TECR – Trans-2,3-enoyl-CoA reductase in Chlorocebus sabaeus

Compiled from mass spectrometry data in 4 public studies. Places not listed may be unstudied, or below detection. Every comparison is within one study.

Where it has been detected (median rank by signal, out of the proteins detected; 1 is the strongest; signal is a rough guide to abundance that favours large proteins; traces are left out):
- COS-7 cells | rank 550 of 7900 (1 study)
- Vero E6 cells (Chlorocebus sabaeus with Severe acute respiratory syndrome coronavirus 2) | rank 1200 of 4400 (3 studies, 880 to 1900)
- Vero E6 cells | rank 1500 of 5100 (2 studies, 650 to 2400)